**Proteins co-immunoprecipitated with AMPK-alpha from mouse dorsal root ganglia after sciatic nerve axotomy**

AMP-activated protein kinase (AMPK) is a heterotrimeric energy-sensing kinase made of a catalytic alpha subunit and regulatory beta and gamma subunits. Cutting the sciatic nerve injures the peripheral branch of dorsal root ganglion sensory neurons and switches on their axon regeneration programme. Ganglia were taken 6 h after bilateral sciatic axotomy. AMPK-alpha was pulled down from the lysates, and the pull-down was compared with a normal rabbit IgG control.

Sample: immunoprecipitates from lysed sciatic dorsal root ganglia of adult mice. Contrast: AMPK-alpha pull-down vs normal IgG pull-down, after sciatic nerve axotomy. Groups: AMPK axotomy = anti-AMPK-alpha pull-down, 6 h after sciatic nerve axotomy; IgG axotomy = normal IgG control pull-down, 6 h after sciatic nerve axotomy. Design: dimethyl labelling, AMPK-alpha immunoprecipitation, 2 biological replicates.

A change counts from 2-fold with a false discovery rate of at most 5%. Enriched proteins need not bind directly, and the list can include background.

Of 206 proteins tested, 79 were enriched.

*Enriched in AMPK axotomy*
gene_name	name	fold_change	replicates_agreeing
Ahnak	AHNAK nucleoprotein	340×	2/2
Psmc2	26S proteasome regulatory subunit 7	75×	2/2
Prkag2	5'-AMP-activated protein kinase subunit gamma-2	53×	2/2
Psmc6	26S proteasome regulatory subunit 10B	47×	2/2
Psmd11	26S proteasome non-ATPase regulatory subunit 11	31×	2/2
Psmd13	26S proteasome non-ATPase regulatory subunit 13	30×	2/2
Prkab2	5'-AMP-activated protein kinase subunit beta-2	30×	2/2
Psmc4	26S proteasome regulatory subunit 6B	29×	2/2
Psmd8	26S proteasome non-ATPase regulatory subunit 8	29×	2/2
Psmc1	26S proteasome regulatory subunit 4	27×	2/2
Psmd2	26S proteasome non-ATPase regulatory subunit 2	25×	2/2
Prkag1	5'-AMP-activated protein kinase subunit gamma-1	25×	2/2
Prkaa1	5'-AMP-activated protein kinase catalytic subunit alpha-1	23×	2/2
Crmp1	Dihydropyrimidinase-related protein 1	22×	2/2
Psmc5	26S proteasome regulatory subunit 8	20×	2/2
Psmd3	26S proteasome non-ATPase regulatory subunit 3	16×	2/2
Plpp3	Phospholipid phosphatase 3	16×	2/2
Psmd7	26S proteasome non-ATPase regulatory subunit 7	15×	2/2
Prkaa2	5'-AMP-activated protein kinase catalytic subunit alpha-2	14×	2/2
Psmd5	26S proteasome non-ATPase regulatory subunit 5	14×	2/2
Psmd6	26S proteasome non-ATPase regulatory subunit 6	13×	2/2
Hspa4	Heat shock 70 kDa protein 4	12×	2/2
Psmd1	26S proteasome non-ATPase regulatory subunit 1	10×	2/2
Rpl8	Large ribosomal subunit protein uL2	10×	2/2
Psmc3	26S proteasome regulatory subunit 6A	9.7×	2/2
Gphn	Gephyrin	8.6×	2/2
Psmd12	26S proteasome non-ATPase regulatory subunit 12	8.4×	2/2
Cpsf1	Cleavage and polyadenylation specificity factor subunit 1	7.3×	2/2
S100a10	Protein S100-A10	6.6×	2/2
Psmd14	26S proteasome non-ATPase regulatory subunit 14	6.4×	2/2
Prkab1	5'-AMP-activated protein kinase subunit beta-1	6.1×	2/2
Rpl37a	Large ribosomal subunit protein eL43	5.3×	2/2
Rpl27	Large ribosomal subunit protein eL27	4.8×	2/2
Rps4x	Small ribosomal subunit protein eS4	4.6×	2/2
Rbfox3/Rbfox2/Rbfox1	RNA binding protein fox-1 homolog 3	4.3×	2/2
Rps8	Small ribosomal subunit protein eS8	4.2×	2/2
Rpl10a	Large ribosomal subunit protein uL1	4.1×	2/2
Rps11	Small ribosomal subunit protein uS17	4.1×	2/2
Rps15a	Small ribosomal subunit protein uS8	3.8×	2/2
Rpl30	Large ribosomal subunit protein eL30	3.6×	2/2
Rpl17	Large ribosomal subunit protein uL22	3.6×	2/2
Rpl9	Large ribosomal subunit protein uL6	3.5×	2/2
Rplp0	Large ribosomal subunit protein uL10	3.4×	2/2
Hnrnpd	Heterogeneous nuclear ribonucleoprotein D0	3.3×	2/2
Ahnak2		3.3×	2/2
Pabpc1	Polyadenylate-binding protein 1	3.3×	2/2
Pura	Transcriptional activator protein Pur-alpha	3.3×	2/2
Rps16	Small ribosomal subunit protein uS9	3.3×	2/2
Rpl27a	Large ribosomal subunit protein uL15	3.3×	2/2
Anxa2	Annexin A2	3.2×	2/2
Rpl13	Large ribosomal subunit protein eL13	3.2×	2/2
LLRep3	40S ribosomal protein S2	3.2×	2/2
Rpl23a	Large ribosomal subunit protein uL23	3.2×	2/2
Rps13	Small ribosomal subunit protein uS15	3.2×	2/2
Purb	Transcriptional regulator protein Pur-beta	3.1×	2/2
Sdha	Succinate dehydrogenase [ubiquinone] flavoprotein subunit, mitochondrial	3.1×	2/2
Rps3a	Small ribosomal subunit protein eS1	3.1×	2/2
Rps7	Small ribosomal subunit protein eS7	3.1×	2/2
Rpl31	Large ribosomal subunit protein eL31	3.1×	2/2
Rpl12	Large ribosomal subunit protein uL11	3×	2/2
Hspa8	Heat shock cognate 71 kDa protein	2.9×	2/2
H4c1	Histone H4	2.9×	2/2
Cnp	2',3'-cyclic-nucleotide 3'-phosphodiesterase	2.8×	2/2
Pcbp2/Pcbp3	Poly(rC)-binding protein 2	2.8×	2/2
Rps20	Small ribosomal subunit protein uS10	2.7×	2/2
Rps3	Small ribosomal subunit protein uS3	2.7×	2/2
Rps14	Small ribosomal subunit protein uS11	2.6×	2/2
FAM120A	Constitutive coactivator of PPAR-gamma-like protein 1	2.5×	2/2
Rpl3	Large ribosomal subunit protein uL3	2.5×	2/2
Rps18	Small ribosomal subunit protein uS13	2.5×	2/2
Upf1	Regulator of nonsense transcripts 1	2.3×	2/2
Hspa5	Endoplasmic reticulum chaperone BiP	2.3×	2/2
Ywhah	14-3-3 protein eta	2.3×	2/2
Rpl11	Large ribosomal subunit protein uL5	2.2×	2/2
Hspa9	Stress-70 protein, mitochondrial	2.2×	2/2
Ywhaq	14-3-3 protein theta	2.1×	2/2
Rps19	Small ribosomal subunit protein eS19	2×	2/2
Serbp1	SERPINE1 mRNA-binding protein 1	2×	2/2
Hnrnpk	Heterogeneous nuclear ribonucleoprotein K	2×	2/2

The AMPK complex is recovered well above the IgG control, with both catalytic subunits alpha-1 and alpha-2, regulatory subunit beta-2 and regulatory subunits gamma-1 and gamma-2. The 26S proteasome regulatory particle dominates the co-purifying proteins, with ATPase subunits Psmc1 to Psmc6 and many Psmd subunits. AHNAK, ribosomal proteins and heat shock chaperones are common non-specific binders in pull-downs and should be read with caution.